APZ42_026508 – Survival of motor neuron-related-splicing factor 30 in Daphnia magna [A0A164S9T9]

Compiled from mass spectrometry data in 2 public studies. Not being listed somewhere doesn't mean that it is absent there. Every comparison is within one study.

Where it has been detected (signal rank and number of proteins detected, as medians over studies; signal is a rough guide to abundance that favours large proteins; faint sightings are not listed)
whole organism — #1500 of 2300 (1 study)
gut — #2700 of 5000 (1 study)
whole body — #3000 of 4400 (1 study)